Title: RHTO_05584 Nuclear pore complex protein Nup160, Rhodotorula toruloides [M7WEJ9]

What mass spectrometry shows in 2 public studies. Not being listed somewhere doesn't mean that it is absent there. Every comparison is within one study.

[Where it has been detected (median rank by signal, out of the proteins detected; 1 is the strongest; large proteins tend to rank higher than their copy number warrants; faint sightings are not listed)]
- cultured cells — #1500 of 3000 (2 studies, 1100 to 2000)

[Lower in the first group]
- Rhodotorula toruloides cells grown on xylose in batch bioreactors; 120 h stationary phase vs 48 h exponential phase: 1.6× (n=3)
- Rhodotorula toruloides cells grown on xylose in batch bioreactors; 168 h late stationary phase vs 48 h exponential phase: 1.5× (n=3)